Title: Arabidopsis thaliana beta-galactosidase (At3g54440)

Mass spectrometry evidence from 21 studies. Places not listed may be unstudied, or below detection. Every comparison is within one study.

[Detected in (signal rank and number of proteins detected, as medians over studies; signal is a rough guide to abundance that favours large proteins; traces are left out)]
leaf epidermis | #860 of 3700 (1 study)
leaf epidermis (Arabidopsis thaliana with Fusarium graminearum) | #1000 of 3600 (1 study)
leaf | #1400 of 2800 (3 studies, 990 to 2400)
seed | #2300 of 7800 (1 study)
shoot | #2000 of 5000 (2 studies, 2000 to 2100)
whole plant | #2300 of 4800 (4 studies, 1500 to 7100)
dry seed | #1700 of 2800 (1 study)
root | #2500 of 5700 (2 studies, 2500 to 2600)
rosette | #1700 of 2500 (1 study)
seedling | #2700 of 5400 (6 studies, 1700 to 3500)

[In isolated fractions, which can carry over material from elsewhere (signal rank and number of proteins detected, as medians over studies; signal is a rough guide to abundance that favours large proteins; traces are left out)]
leaf, ammonium sulfate fraction | #360 of 1300 (1 study)

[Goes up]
Cvi-0 vs Col-0, imbibed seeds, monosomal fraction — seeds of Arabidopsis thaliana accession Cvi-0 vs seeds of Arabidopsis thaliana accession Col-0 — 2.2× (n=3)

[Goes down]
imbibed (48 h) vs freshly harvested seeds, polysomal fraction — seeds of Arabidopsis thaliana accession Col-0 — 2.7× (n=3)
48 h phosphate resupply vs continued phosphate starvation — shoots of Arabidopsis thaliana seedlings — 1.8× (n=4)